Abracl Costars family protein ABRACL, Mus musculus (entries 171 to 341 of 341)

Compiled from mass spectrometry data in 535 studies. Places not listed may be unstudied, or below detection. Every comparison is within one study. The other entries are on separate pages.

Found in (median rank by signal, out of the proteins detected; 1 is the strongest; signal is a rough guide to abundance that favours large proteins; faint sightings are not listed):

- head  rank 2100 of 5800 (1 study)
- spinal cord  rank 2100 of 5400 (2 studies, 1000 to 3200)
- ileum  rank 2200 of 6100 (1 study)
- lung tumor  rank 2100 of 5500 (1 study)
- tail tendon  rank 1400 of 2300 (1 study)
- immortalized macrophages  rank 2100 of 4900 (1 study)
- B cells  rank 2100 of 4700 (2 studies, 2000 to 2100)
- tibialis anterior muscle  rank 1700 of 3000 (1 study)
- B16 cells  rank 2300 of 5600 (1 study)
- podocytes  rank 2300 of 5500 (2 studies, 1800 to 2700)
- synovial fluid  rank 1400 of 2000 (1 study)
- CGR8 cells  rank 2400 of 6000 (1 study)
- muscle stem cells  rank 2400 of 5800 (2 studies, 1700 to 3000)
- abscess interface (Mus musculus with Staphylococcus aureus)  rank 1500 of 2200 (1 study)
- RAW264.7 cells (Mus musculus with Streptococcus suis)  rank 1700 of 2800 (1 study)
- cerebrospinal fluid  rank 1500 of 2200 (1 study)
- soleus muscle  rank 2200 of 4200 (3 studies, 1300 to 2700)
- muscle satellite cells  rank 1800 of 2700 (1 study)
- pancreatic ductal adenocarcinoma xenograft (Homo sapiens with Mus musculus)  rank 1800 of 2800 (1 study)
- submandibular gland  rank 2100 of 3900 (1 study)
- bone marrow-derived dendritic cells (Mus musculus with Murine coronavirus)  rank 1700 of 2600 (1 study)
- activated CD4+ T cells  rank 2400 of 4600 (2 studies, 1600 to 3100)
- T-cell blasts  rank 2300 of 4100 (1 study)
- fibroblasts  rank 2800 of 6400 (2 studies, 1300 to 4300)
- Hoxb8-FL cells  rank 1800 of 2600 (1 study)
- cortical thymic epithelial cells  rank 2000 of 2900 (1 study)
- gastruloids  rank 2600 of 5000 (1 study)
- spermatogonia  rank 3100 of 7300 (1 study)
- dorsal root ganglion  rank 3500 of 8800 (2 studies, 2500 to 4400)
- peritoneal exudate cells  rank 2600 of 4700 (1 study)
- natural killer cells  rank 2600 of 4600 (1 study)
- gastrocnemius muscle  rank 2300 of 3800 (2 studies, 2100 to 2500)
- Pfa1 cells  rank 2500 of 4100 (1 study)
- cortical GFP-negative cells  rank 2700 of 4700 (1 study)
- mIMCD3 cells  rank 3000 of 5400 (1 study)
- embryo head  rank 3400 of 7400 (1 study)
- visceral adipose tissue  rank 3800 of 8700 (1 study)
- spleen B cells  rank 3200 of 5900 (2 studies, 1900 to 4400)
- blood basophils  rank 2500 of 3700 (1 study)
- LLC cells  rank 3100 of 5500 (1 study)
- glomerular endothelial cells  rank 2700 of 4000 (1 study)
- retina  rank 3100 of 5400 (2 studies)
- CLU177 cells  rank 2700 of 4100 (1 study)
- alveolar type 2 cells  rank 2600 of 3700 (1 study)
- peritoneal mast cells  rank 2900 of 4700 (1 study)
- sublingual gland  rank 2600 of 3900 (1 study)
- subcutaneous adipose tissue  rank 4000 of 8700 (1 study)
- primary neurons  rank 4200 of 9200 (1 study)
- E0771 cells  rank 3600 of 6000 (1 study)
- lung adenocarcinoma cells  rank 3400 of 5500 (1 study)
- thalamus  rank 4600 of 8800 (1 study)
- round spermatids  rank 3500 of 5200 (1 study)
- forebrain  rank 4200 of 7600 (1 study)
- ML-1 cells  rank 4200 of 7100 (1 study)
- hippocampal neurons  rank 4500 of 8000 (1 study)
- thoracic aorta  rank 4400 of 7900 (1 study)
- pluripotent stem cells  rank 4300 of 7000 (1 study)
- hippocampal graft (Homo sapiens with Mus musculus)  rank 4600 of 7600 (1 study)
- lymph node T cells  rank 4900 of 7000 (1 study)
- Th2 cells  rank 4900 of 7100 (1 study)
- kidney glomerulus  rank 5900 of 8800 (1 study)

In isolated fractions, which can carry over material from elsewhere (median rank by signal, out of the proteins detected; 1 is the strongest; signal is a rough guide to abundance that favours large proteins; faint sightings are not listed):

- MIN6 cells, culture medium  rank 23 of 1100 (1 study)
- bone marrow, cytoplasm  rank 130 of 7300 (1 study)
- bone marrow neutrophils, neutrophil extracellular traps  rank 120 of 4600 (1 study)
- bone marrow neutrophils, neutrophil extracellular traps (Mus musculus with SFTS virus)  rank 160 of 4200 (1 study)
- blood serum, VLDL  rank 81 of 960 (1 study)
- embryonic fibroblasts, culture medium  rank 160 of 2200 (2 studies, 150 to 180)
- blood serum, LDL  rank 72 of 400 (1 study)
- gonadal white adipocytes, culture medium  rank 310 of 6900 (1 study)
- small intestinal epithelial cells, cytosol  rank 330 of 4900 (1 study)
- MC38 cells, culture medium  rank 210 of 1800 (1 study)
- dental epithelium, nucleus  rank 230 of 2000 (1 study)
- lung, nuclear extract  rank 500 of 7400 (1 study)
- mesothelial cells, cytosol  rank 410 of 4200 (1 study)
- kidney, nuclear extract  rank 650 of 7200 (1 study)
- cortical neuron neurites, neurites  rank 550 of 4500 (1 study)
- hippocampus, cytosol  rank 810 of 7800 (1 study)
- iKras PDAC cells, OOPS organic phase  rank 510 of 2800 (1 study)
- hepatic stellate cells, cytosol  rank 560 of 3100 (1 study)
- bone marrow, membranes  rank 980 of 8500 (1 study)
- cancer-associated fibroblasts, culture medium  rank 650 of 3400 (1 study)
- cortical neuron soma, soma  rank 850 of 5800 (1 study)
- pancreatic cancer cells, culture medium  rank 610 of 2800 (1 study)
- cortical cultures, culture medium (Mus musculus with Human alphaherpesvirus 1)  rank 640 of 2600 (1 study)
- cerebral cortex, cytosol  rank 1200 of 8200 (1 study)
- C2C12 cells, cytoplasm  rank 1300 of 6900 (1 study)
- embryonic stem cells, nucleus  rank 1000 of 4200 (1 study)
- brain microvessels, microvascular fragments  rank 2100 of 9100 (1 study)
- hippocampus, synaptosomes  rank 2200 of 8100 (1 study)
- cerebral cortex, synaptosomes  rank 2400 of 8100 (1 study)

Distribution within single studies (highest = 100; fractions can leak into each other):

- spleen 100, thymus 94
- BV-2 cells 100, microglia 43, cultured microglia 25
- paw skin 100, dorsal spinal cord 40, sciatic nerve 23, dorsal root ganglion 10
- fractions of neural stem cells: cytosol 100, whole 56, nucleus 9

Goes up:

- 3T3-L1 adipocytes differentiated in culture; Lactobacillus reuteri lysate vs untreated, day 8 of differentiation: 1.6-fold (n=4)
- secreted proteins in concentrated culture supernatant of mouse 9091 pancreatic cancer cells; trametinib plus nintedanib (3 days) vs untreated: 1.9-fold (n=3)
- secreted proteins in concentrated culture supernatant of mouse 9091 pancreatic cancer cells; trametinib plus nintedanib (7 days) vs untreated: 1.8-fold (n=3)
- primary B cells from mouse lymph nodes; activated vs naive: 2.4-fold (n=3)
- B cells purified from lymph nodes of adult C57BL/6 mice; anti-IgM + anti-CD40 (40 h) vs naive: 1.6-fold (n=3)
- blastocysts from C57BL/6J female x PWK/PhJ male mice, cultured in vitro from 8-cell embryos vs full-grown oocytes of C57BL/6J female mice; blastocyst vs full-grown oocyte: quantified only in Blastocyst (n=2)
- mouse embryonic fibroblasts and early iPSC colonies during reprogramming with Yamanaka factors; day 3 vs day 0 of reprogramming, CYLD-deficient: quantified only in KO day 3 (n=3)
- mouse E14Tg2a embryonic stem cells; serum/LIF steady state vs 2iL ground state: quantified only in SL steady state (n=3)
- epiblast-like cells differentiated for 48 h from mouse J1 embryonic stem cells vs naive mouse J1 embryonic stem cells cultured in 2i/LIF; epiblast-like cells (48 h differentiation) vs naive embryonic stem cells, both wild type: 1.7-fold (n=3)
- forepaws of mice; RDEB vs wild type, 3-4 weeks old: 2.1-fold (n=3)
- mouse embryonic stem cell-derived gastruloids; 120 h vs 0 h: 2.3-fold (n=3)
- heart tissue of mice; heterozygous Chchd10 mutant knock-in vs wild type: 1.8-fold (n=4)
- neutrophils differentiated from mouse Hoxb8 cells for 4 days vs mouse Hoxb8 cell-derived progenitors, before differentiation; day 4 neutrophils vs day 0 progenitors, control cells: 2.8-fold (n=3)
- immortalized bone-marrow-derived macrophages from mice; transfected Kdo2-lipid A (1 ng/mL, 24 h) vs untreated: 2-fold (n=3)
- immortalized bone-marrow-derived macrophages from mice; Pam3CSK4 priming then transfected Kdo2-lipid A vs untreated: 2.8-fold (n=3)
- immortalized bone-marrow-derived macrophages from mice; Pam3CSK4 priming then transfected lipid IVa vs untreated: 2-fold (n=3)
- kidney of adult mice; unilateral ureteral obstruction vs sham operation: 2.9-fold (n=5)
- liver of C57BL/6N-background mice; Apc/Smad4 intestinal cancer cachexia vs wild-type littermates, males: 1.3-fold (n=2)
- livers of adult female mice after 24 h fasting; hepatocyte Tsc1 knockout with RagA GTP vs wild type: 1.4-fold (n=4)
- cytoplasmic fraction of livers from 3-month-old C57BL/6 mice; hepatocyte-specific Atg7 knockout vs control: 2-fold
- liver of adult male CD2F1 mice; C26 tumour-bearing cachexia vs PBS control, both vehicle-treated: 1.7-fold (n=4)
- lung tissue of mice; bleomycin vs saline, in Vcan heterozygous mice: 2.5-fold (n=3)
- mouse macrophages in culture; Neisseria OMVs (50 µg/mL, 24 h) vs PBS: 2.7-fold (n=3)
- cultured primary mouse mast cells; IL-4 vs untreated: 1.7-fold (n=4)
- cultured primary mouse mast cells; IgE and IL-4 vs untreated: 2.1-fold (n=4)
- cultured primary mouse mast cells; IgE and IL-33 vs untreated: 2.8-fold (n=4)
- cultured primary mouse mast cells; IL-4 and IL-33 vs untreated: 3.9-fold (n=4)
- cultured primary mouse mast cells; IgE, IL-4 and IL-33 vs untreated: 3.4-fold (n=4)
- oocyte-like cells (mini-oocytes) induced in culture from mouse embryonic stem cells vs fully grown oocytes collected from ovaries of mice; 4F mini-oocytes (day 21) vs in vivo fully grown oocytes: 20-fold (n=3)
- oocyte-like cells (mini-oocytes) induced in culture from mouse embryonic stem cells vs fully grown oocytes collected from ovaries of mice; 8F mini-oocytes (day 21) vs in vivo fully grown oocytes: 24-fold (n=3)
- NIH3T3 mouse fibroblast stable clones expressing human Erk1; Erk1 R84H vs wild-type Erk1, day 3: 2.2-fold (n=3)
- sciatic nerve of 4-week-old male mice; spared nerve injury vs sham surgery, 14 days after: 2.1-fold (n=6)
- spleen of C57BL/6J mice; 4 weeks vs 1 week of age: 1.7-fold (n=10)
- superior mesenteric artery of 14-week-old mice; smooth muscle-specific LRP1 knockout vs wild type: 2.5-fold (n=4)
- tears of adult male mice; corneal abrasion (18 h) vs basal, in Pax6+/- mutant mice: 1.9-fold (n=5)
- testis of six-week-old male C57 mice; NHWD870 (4 mg/kg, 3 weeks) vs untreated: 1.7-fold (n=3)

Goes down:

- primary B cells from mouse lymph nodes, activated in culture; rapamycin vs no rapamycin, both with anti-IgM + anti-CD40 + IL-4: 1.6-fold (n=3)
- CD19+ B cells sorted from lymph nodes of adult C57BL/6 mice; LPS and IL-4 (24 h) vs naive: 1.6-fold (n=3)
- splenic CD23+ B cells from mice, purified and stimulated in vitro; TLR9 ligand added vs none, in wild-type B cells stimulated with anti-IgM and anti-CD40: 2-fold (n=4)
- splenic CD23+ B cells from mice, purified and stimulated in vitro; TLR9 ligand added vs none, in Rock1 knockout B cells stimulated with anti-IgM and anti-CD40: 2.1-fold (n=4)
- mouse Ba/F3 cells expressing FLT3-ITD with the insertion in the juxtamembrane domain; quizartinib (24 h) vs untreated: 9.9-fold (n=4)
- brain of C57BL/6J mice; 4 weeks vs 1 week of age: 1.8-fold (n=9)
- CD8+ T cells from wild-type mice; CD3/CD28 stimulation for 48 h vs not stimulated, Foxk1 knockout: 1.6-fold (n=4)
- EpCAM+ colonic epithelial cells sorted from distal colon of C57BL/6 mice; wild-type C. rodentium-attached cells (6 dpi) vs uninfected: 2.1-fold (n=3)
- EpCAM+ colonic epithelial cells sorted from distal colon of C57BL/6 mice; CRM12 C. rodentium-attached cells (6 dpi) vs uninfected: 2-fold (n=3)
- mouse embryonic fibroblasts and early iPSC colonies during reprogramming with Yamanaka factors; CYLD-deficient vs wild-type, day 4 of reprogramming: 2.4-fold (n=3)
- mouse embryonic stem cell-derived gastruloids; 48 h vs 0 h: 4-fold (n=3)
- heart of young mice; cardiac-specific Cox10 knockout vs wild type: 1.3-fold (n=5)
- hippocampus of 10-week-old male mice; CMTR1 conditional knockout (Emx1-Cre) vs wild type: 1.5-fold (n=4)
- kidney of C57BL/6J mice; 4 weeks vs 1 week of age: 1.6-fold (n=10)
- liver of C57BL/6J mice; 4 weeks vs 1 week of age: 1.5-fold (n=10)
- naive CD4+ T cells purified from spleens of mice; 24 h activation with anti-CD3/CD28 vs resting, young mice: 2-fold (n=3)
- neural stem cells differentiated in culture from mouse E14 embryonic stem cells; Mettl9 knockout vs wild type: 1.6-fold (n=3)
- NIH3T3 mouse fibroblast stable clones expressing human Erk1; day 3 vs day 1 after plating, wild-type Erk1: 1.8-fold (n=3)
- back skin of adult mice; zileuton vs vehicle gel, both with imiquimod: 1.8-fold (n=6)
- sorted male germ cells from mouse testis; early pachytene vs zygotene spermatocytes: 4.4-fold (n=3)
- splenic B cells from adult C57BL/6J mice; fluvastatin pre-treatment vs none, both LPS + IL-4 in cholesterol-free medium: 1.8-fold (n=4)
- in vitro polarised CD4+ T cells from spleen and lymph nodes of mice; pathogenic Th2 (TSLP + anti-GITR) vs classical Th2 polarisation, in HDAC1 knockout cells: 1.4-fold (n=4)

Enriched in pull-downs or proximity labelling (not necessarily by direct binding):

- anti-HA lysosome immunoprecipitates from mouse Neuro-2a neuroblastoma cells; TMEM192-3xHA anti-HA LysoIP vs untagged background, cells without human APOE: 13000-fold (n=3)
- anti-HA lysosome immunoprecipitates from mouse Neuro-2a neuroblastoma cells; TMEM192-3xHA anti-HA LysoIP vs untagged background, cells expressing human APOE4: 3900-fold (n=3)

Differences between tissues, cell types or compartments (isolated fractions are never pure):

- extracellular vesicles from mouse 4T1 breast cancer cells; MoVes vs small EVs: 1.7-fold higher (n=3)
- Mus musculus; brain capillary fraction vs whole brain lysate: 4.1-fold lower (n=4)
- Mus musculus; GFP-positive interneurons vs GFP-negative cells, both sham: 1.8-fold higher (n=6)
- Mus musculus; dorsal spinal cord vs dorsal root ganglia: 4.2-fold higher (n=6)
- Mus musculus; hippocampus vs cerebral cortex: 1.9-fold higher (n=16)
- Mus musculus nuclear extract; kidney vs liver, ZT4: 7.4-fold higher (n=3)
- Mus musculus nuclear extract; kidney vs liver, ZT7: 5.6-fold higher (n=3)
- heart tissue of mice; left atrium vs left ventricle: 2.2-fold higher (n=3)
- Mus musculus nuclear extract; lung vs liver, ZT7: 10-fold higher (n=3)
- Mus musculus nuclear extract; lung vs liver, ZT10: 3.4-fold higher (n=3)
- mouse neural stem cells; nucleus vs whole cell input: 6.4-fold lower (n=4)
- mouse neural stem cells; nucleus vs cytosol: 11-fold lower (n=4)
- Mus musculus; pDC vs cDC2: 6.6-fold higher (n=4)
- Mus musculus; podocytes vs endothelial cells: 2.8-fold higher (n=5)
- Mus musculus; preCFU-E vs preMegE, both wild type: 2.1-fold lower (n=3)
- Mus musculus; epithelial cell-enriched fraction vs whole jejunum tissue: 2.9-fold lower (n=9)
- Mus musculus T-cell blasts; TIS vs parental cell lysate: 4.2-fold lower (n=3)